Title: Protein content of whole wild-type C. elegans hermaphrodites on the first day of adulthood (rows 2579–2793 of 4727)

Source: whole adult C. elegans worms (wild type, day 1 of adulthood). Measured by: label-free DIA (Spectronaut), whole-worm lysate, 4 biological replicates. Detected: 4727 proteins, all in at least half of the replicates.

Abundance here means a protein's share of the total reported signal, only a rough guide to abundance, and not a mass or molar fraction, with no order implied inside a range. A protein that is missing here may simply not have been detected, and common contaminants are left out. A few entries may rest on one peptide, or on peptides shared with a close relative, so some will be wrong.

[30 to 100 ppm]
aak-2 (5'-AMP-activated protein kinase catalytic subunit alpha-2); acox-3 (Acyl-coenzyme A oxidase acox-3); acp-1 (Putative acid phosphatase 1); acs-1 (Fatty Acid CoA Synthetase family); acs-22 (Fatty Acid CoA Synthetase family); adr-1 (A-to-I RNA editing regulator adr-1); adr-2 (Double-stranded RNA-specific adenosine deaminase adr-2); aex-3 (MAP kinase-activating death domain protein); B0035.15 (Uncharacterized protein B0035.15); B0222.5 (BPTI/Kunitz inhibitor domain-containing protein); B0336.3 (C3H1-type domain-containing protein); B0416.5 (Uncharacterized protein B0416.5); best-14 (Bestrophin homolog 14); bicd-1 (Protein bicaudal D homolog); C01B10.3 (Endonuclease/exonuclease/phosphatase family protein); C03G6.17 (DUF1248 domain-containing protein); C05C8.1 (ATP synthase subunit s, mitochondrial); C05D11.5 (Putative hydroxypyruvate isomerase); C05D2.8 (DUF3598 domain-containing protein); C08F8.3 (Uncharacterized protein); C10G8.8 (HABP4_PAI-RBP1 domain-containing protein); C18E9.2 (Translocation protein SEC62); C30H6.8 (protein-disulfide reductase); C32E8.9 (Ethylmalonyl-CoA decarboxylase); C48B4.10 (Uncharacterized protein C48B4.10).
C52A10.1 (Carboxylic ester hydrolase); C53B7.2 (TIL domain-containing protein); C56A3.5 (Leucine-rich repeat-containing protein); cah-6 (Carbonic AnHydrase); cec-7 (C.Elegans Chromodomain protein); CELE_D1054.8 (DeHydrogenases, Short chain); CELE_D1086.8 (T20D4.11-like domain-containing protein); CELE_F02D8.4 (Peptidase M14 carboxypeptidase A domain-containing protein); CELE_F10A3.17 (DUF38 domain-containing protein); CELE_F17C11.7 (Phosphatidylinositol glycan, class T); CELE_F17H10.2 (MARVEL domain-containing protein); CELE_F19B6.1 (Uridine kinase); CELE_F21C10.7 (Ig-like domain-containing protein); CELE_F22B8.7 (MOSC domain-containing protein); CELE_F25B4.8 (CENP-V/GFA domain-containing protein); CELE_F26F4.12 (ANK_REP_REGION domain-containing protein); CELE_F29B9.8 (Serpentine Receptor, class T); CELE_F30F8.9 (Letm1 RBD domain-containing protein); CELE_F37C4.6 (Pyridine nucleotide-disulfide oxidoreductase domain-containing protein 2); CELE_F41E6.12 (DUF19 domain-containing protein); CELE_F54B8.4 (Small, acid-soluble spore protein gamma-type); CELE_F55B11.4 (UPAR/Ly6 domain-containing protein); CELE_F58B3.6 (Interferon-related developmental regulator N-terminal domain-containing protein); CELE_H24K24.4 (tRNA (uracil(54)-C(5))-methyltransferase); CELE_H34C03.2 (Ubiquitin carboxyl-terminal hydrolase).
CELE_K01A11.2 (protein-histidine N-methyltransferase); CELE_K06A9.1 (VWFA domain-containing protein); CELE_K07A1.10 (Large ribosomal subunit protein mL64); CELE_M01F1.4 (Transmembrane protein 245); CELE_M01H9.3 (Expressed conserved protein); CELE_M03F8.3 (Pre-mRNA-splicing factor Syf1/CRNKL1-like C-terminal HAT-repeats domain-containing protein); CELE_M03F8.6 (Uncharacterized protein); CELE_M05B5.4 (PhosphoLipase A2 Group); CELE_R166.2 (Cleft lip and palate transmembrane protein 1 homolog); CELE_T02H6.1 (WD_REPEATS_REGION domain-containing protein); CELE_T04F8.7 (SH3 domain-containing protein); CELE_T05C3.6 (PLD phosphodiesterase domain-containing protein); CELE_T07F10.1 (Aminopeptidase); CELE_T10G3.3 (Abnormal cell migration protein 18-like fibronectin type I domain-containing protein); CELE_T11G6.8 (Pre-mRNA-splicing factor RBM22); CELE_T16G1.7 (CHK kinase-like domain-containing protein); CELE_W09D6.4 (Secreted protein); CELE_Y106G6H.14 (Osteoclast-stimulating factor 1); CELE_Y15E3A.4 (Major facilitator superfamily (MFS) profile domain-containing protein); CELE_Y23H5B.5 (U3 small nucleolar RNA-associated protein 15 homolog); CELE_Y37B11A.3 (Citrate transport protein); CELE_Y38H8A.3 (non-specific serine/threonine protein kinase); CELE_Y41D4A.4 (Transmembrane 9 superfamily member); CELE_Y54E10A.6 (B3/B4 tRNA-binding domain-containing protein); CELE_Y54H5A.2 (Protein HGH1 homolog).
CELE_Y65B4BL.1 (Domain of unknown function DB domain-containing protein); CELE_Y67H2A.2 (Kelch domain-containing protein 10); CELE_Y71H2B.2 (Phosphorylated adapter RNA export protein); CELE_Y71H2B.4 (Lipoprotein); CELE_Y75B8A.7 (U3 small nucleolar ribonucleoprotein protein MPP10); CELE_ZC204.12 (MATH domain-containing protein); CELE_ZK185.3 (Glycine N-acyltransferase-like protein); cfim-2 (Cleavage Factor IM (CFIm) homolog); ckb-2 (Choline kinase B2); clec-266 (C-type LECtin); clec-88 (C-type lectin domain-containing protein 88); cnc-8 (CaeNaCin (Caenorhabditis bacteriocin)); coq-6 (Ubiquinone biosynthesis monooxygenase COQ6, mitochondrial); crn-2 (Cell death-related nuclease 2); ctg-1 (Protein ctg-1); cyh-1 (CYclin H); cyk-7 (Cytokinesis defective protein 7); daf-25 (Dauer abnormal formation protein 25); dcn-1 (Defective in cullin neddylation protein 1); dcs-1 (m7GpppX diphosphatase); ddb-1 (DNA damage-binding protein 1); ddo-1 (D-aspartate oxidase 1); dhrs-4 (Dehydrogenase/reductase SDR family member 4); dnj-23 (DNaJ domain (Prokaryotic heat shock protein)); dnj-9 (DNaJ domain (Prokaryotic heat shock protein)).
dph-2 (2-(3-amino-3-carboxypropyl)histidine synthase subunit 2); ehs-1 (Eps15 (Endocytosis protein) Homologous Sequence); eif-2bbeta (Eukaryotic Initiation Factor); elpc-1 (Elongator complex protein 1); exc-13 (Excretory canal abnormal exc-13); F23B12.7 (Uncharacterized protein F23B12.7); F44E2.8 (Uncharacterized protein F44E2.8); F46B6.12 (UPF0587 protein F46B6.12); far-8 (Fatty Acid/Retinol binding protein); fkb-4 (Peptidylprolyl isomerase); gbf-1 (Golgi-specific brefeldin A-resistance guanine nucleotide exchange factor 1 homolog); gei-4 (GEX Interacting protein); gfat-1 (Glutamine-Fructose 6-phosphate AminoTransferase homolog); gln-2 (Probable glutamine synthetase); gly-5 (Polypeptide N-acetylgalactosaminyltransferase 5); golg-2 (GOLGi associated coiled-coil protein homolog); grsp-1 (Glycine Rich Secreted Protein); hat-1 (Histone AcetylTransferase); hda-5 (Histone deacetylase); hoe-1 (Zinc phosphodiesterase ELAC protein 2 homolog); homt-1 (Alpha N-terminal protein methyltransferase 1); icln-1 (ICLN (ICLn) ion channel homolog); immt-2 (MICOS complex subunit MIC60-2); ins-19 (INSulin related); irg-3 (Infection Response protein).
let-418 (Protein let-418); let-630 (Small ribosomal subunit protein mS39); let-858 (Pre-mRNA-splicing factor CWC22 homolog); lgg-1 (Protein lgg-1); lin-10 (Protein lin-10); lin-54 (Protein lin-54); lipl-5 (Lipase lipl-5); lis-1 (Lissencephaly-1 homolog); lmd-3 (LysM Domain (Peptidoglycan binding) protein); ltah-1.1 (Aminopeptidase ltah-1.1); mcm-4 (DNA replication licensing factor mcm-4); miro-1 (Mitochondrial Rho GTPase 1); mrpl-9 (Mitochondrial Ribosomal Protein, Large); mrps-7 (Small ribosomal subunit protein uS7m); nas-37 (Zinc metalloproteinase nas-37); ndx-7 (Putative nudix hydrolase 7); nit-1 (NITrilase); npp-23 (Nuclear Pore complex Protein); npp-7 (Nuclear Pore complex Protein); nprt-1 (Nicotinate phosphoribosyltransferase); nspd-2 (Nematode Specific Peptide family, group D); otub-1 (Ubiquitin thioesterase otubain-like); pbo-1 (EF-hand domain-containing protein); pde-12 (PhosphoDiEsterase); pdxk-1 (Putative pyridoxal kinase).
pgp-6 (P-GlycoProtein related); pho-1 (Intestinal acid phosphatase); pkc-2 (Protein kinase C-like 2); ppw-1 (Piwi-like protein); prg-1 (Piwi-like protein); pro-3 (Protein SDA1 homolog); prp-31 (Yeast PRP (Splicing factor) related); prp-6 (Yeast PRP (Splicing factor) related); psd-1 (Phosphatidylserine decarboxylase proenzyme, mitochondrial); R107.2 (ATP-dependent (S)-NAD(P)H-hydrate dehydratase); R144.12 (Uncharacterized protein R144.12); rabn-5 (RABaptiN (Rab effector)); rae-1 (mRNA export factor rae-1); ragc-1 (RAs-related GTP binding protein C homolog); rbd-1 (RBD (RNA binding domain) protein); rbm-28 (RNA Binding Motif protein homolog); rde-4 (RNA interference promoting factor); rfl-1 (NEDD8-activating enzyme E1 catalytic subunit); rod-1 (Kinetochore-associated protein rod-1); rpb-2 (DNA-directed RNA polymerase II subunit RPB2); rpoa-2 (DNA-directed RNA polymerase I subunit RPA2 homolog); rsp-7 (Probable splicing factor, arginine/serine-rich 7); sel-13 (Suppressor/Enhancer of Lin-12); sgk-1 (Serine/threonine-protein kinase sgk-1); skpo-3 (ShK domain and PerOxidase domain containing protein).
sly-1 (SLY1 homolog); smc-3 (Structural maintenance of chromosomes protein 3); snap-29 (Soluble NSF attachment protein 29); sorb-1 (Sorbin and SH3 domain-containing protein 1 homolog); spat-2 (Suppressor of PAr-Two defect); spch-1 (SPerm CHromatin enriched); spot-1 (Putative methyltransferase spot-1); spp-5 (SaPosin-like Protein family); sqrd-1 (Sulfide Quinone oxidoReDuctase); sup-36 (SUPpressor); swm-1 (Serine protease inhibitor swm-1); szy-20 (Suppressor of zyg-1 protein 20); T05G5.5 (Uncharacterized protein T05G5.5); T09A5.5 (Uncharacterized protein T09A5.5); tac-1 (Transforming acid coiled-coil-containing protein 1); tag-123 (Transmembrane 9 superfamily member); tbb-6 (Tubulin beta chain); tbc-14 (TBC (Tre-2/Bub2/Cdc16) domain family); tbh-1 (Tyramine beta-hydroxylase); tni-4 (Troponin I 4); tric-1B.1 (Trimeric intracellular cation channel type 1B.1); ttr-1 (Transthyretin-like protein 1); ttr-8 (TransThyretin-Related family domain); ugt-19 (UDP-GlucuronosylTransferase); ugt-58 (Putative UDP-glucuronosyltransferase ugt-58).
ugt-63 (UDP-GlucuronosylTransferase); unc-33 (Protein unc-33); unc-37 (Transcription factor unc-37); unc-97 (LIM domain-containing protein unc-97); vacl-14 (VAC (Yeast VACuole morphology)-Like); vps-29 (Vacuolar protein sorting-associated protein 29); vps-37 (Related to yeast Vacuolar Protein Sorting factor); W09C3.4 (Probable DNA-directed RNA polymerase III subunit RPC6); wdr-4 (tRNA (guanine-N(7)-)-methyltransferase non-catalytic subunit); xrn-2 (5'-3' exoribonuclease 2 homolog); Y18D10A.9 (Probable cytosolic iron-sulfur protein assembly protein CIAO1 homolog); Y73F4A.2 (DOMON domain-containing protein Y73F4A.2); Y92H12BL.1 (Threonylcarbamoyladenosine tRNA methylthiotransferase); ymel-1 (ATP-dependent zinc metalloprotease YME1 homolog); zig-1 (Zwei Ig domain protein zig-1).